# Aedes aegypti 5573827 (40S ribosomal protein S19)

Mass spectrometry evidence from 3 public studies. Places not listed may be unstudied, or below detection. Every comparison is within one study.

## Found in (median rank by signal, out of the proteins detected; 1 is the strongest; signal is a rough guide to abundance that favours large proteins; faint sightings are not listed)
Aag-2 cells	no. 47 of 1400 (1 study)
Aag-2 cells (Aedes aegypti with Chikungunya virus)	no. 46 of 1300 (1 study)
larva	no. 160 of 860 (1 study)
adult female	no. 160 of 450 (1 study)
embryo (Aedes aegypti with Wolbachia pipientis)	no. 250 of 1000 (1 study)
testis (Aedes aegypti with Wolbachia pipientis)	no. 440 of 2400 (1 study)